GNAQ Guanine nucleotide-binding protein G(q) subunit alpha in Canis lupus [Q28294]

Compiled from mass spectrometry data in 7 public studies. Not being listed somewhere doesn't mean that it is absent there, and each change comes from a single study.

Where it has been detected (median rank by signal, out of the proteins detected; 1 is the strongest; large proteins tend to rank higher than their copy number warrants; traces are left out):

• endothelial colony-forming cells: #1500 of 7200 (1 study)
• mammary tumor: #860 of 2000 (1 study)

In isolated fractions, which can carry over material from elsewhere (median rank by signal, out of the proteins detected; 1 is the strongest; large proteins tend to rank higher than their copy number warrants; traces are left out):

• dog uterine stromal cells, extracellular vesicles: #140 of 2200 (1 study)
• jejunum, mucus: #740 of 3500 (1 study)
• ileum, mucus: #800 of 3100 (1 study)
• duodenum, mucus: #950 of 3300 (1 study)

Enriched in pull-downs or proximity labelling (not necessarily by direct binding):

• anti-GFP pull-downs from MDCK-C7 cells expressing tagged human claudins or GFP | claudin 18.2 pull-down vs GFP alone | quantified only in Claudin 18.2 (n=4)
• streptavidin pull-downs of APEX2 proximity-labelled proteins from MDCK-II cells | Pals1-APEX2-EGFP with H2O2 (0 min) vs no-peroxide control | 5.8-fold (n=3)
• streptavidin pull-downs of APEX2 proximity-labelled proteins from MDCK-II cells | Pals1-APEX2-EGFP (0 min) vs NES-APEX2 control | 4.3-fold (n=4)

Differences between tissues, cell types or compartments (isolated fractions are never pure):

• pooled cerebrospinal fluid from dogs | SEC fraction 3 (EV-enriched) vs intact CSF | quantified only in SEC fraction 3 (n=3)